== 4-hydroxy-2-oxoglutarate aldolase, mitochondrial (HOGA1), Bos taurus ==

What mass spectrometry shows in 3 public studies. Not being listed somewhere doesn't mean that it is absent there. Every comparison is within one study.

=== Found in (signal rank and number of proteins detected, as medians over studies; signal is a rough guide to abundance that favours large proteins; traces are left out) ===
* kidney; rank 230 of 5200 (1 study)
* liver; rank 140 of 720 (1 study)

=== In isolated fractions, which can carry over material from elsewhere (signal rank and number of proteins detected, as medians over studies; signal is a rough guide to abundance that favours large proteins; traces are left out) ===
* heart, mitochondria; rank 840 of 3500 (1 study)